Flagellar motor switch protein FliG (fliG), Bacillus subtilis

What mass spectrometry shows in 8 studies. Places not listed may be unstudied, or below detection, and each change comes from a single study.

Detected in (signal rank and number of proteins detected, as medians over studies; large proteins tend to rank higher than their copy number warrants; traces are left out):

• pellicle biofilm  rank 350 of 2500 (1 study)
• cultured cells  rank 900 of 1700 (7 studies, 270 to 1000)

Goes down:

• 20 h vs 8 h of biofilm growth [pellicle biofilm of Bacillus subtilis NCIB 3610]: 2.3x (n=3)
• 32 h vs 8 h of biofilm growth [pellicle biofilm of Bacillus subtilis NCIB 3610]: 2.9x (n=3)